**radA (DNA repair protein RadA) in Streptomyces albus**

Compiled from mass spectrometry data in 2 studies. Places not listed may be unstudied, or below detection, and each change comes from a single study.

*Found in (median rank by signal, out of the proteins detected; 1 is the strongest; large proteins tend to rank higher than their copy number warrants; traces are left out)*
- cultured cells  rank 1300 of 1900 (1 study)

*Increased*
- Streptomyces albus cultures grown in test tubes for 1 day; 1 copy of CYP119 vs control strain without CYP119: 2.6x (n=6)
- Streptomyces albus cultures grown in test tubes for 1 day; 3 copies of CYP119 vs control strain without CYP119: 2.8x (n=6)